Glycine max LOC100808776 (Inosine triphosphate pyrophosphatase)

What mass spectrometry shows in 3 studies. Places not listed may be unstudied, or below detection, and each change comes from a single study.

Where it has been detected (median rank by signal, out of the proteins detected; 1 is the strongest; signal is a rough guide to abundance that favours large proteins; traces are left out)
- alternative protein food | no. 1900 of 4300 (1 study)
- radicle | no. 2100 of 3100 (1 study)
- leaf | no. 3400 of 7200 (1 study)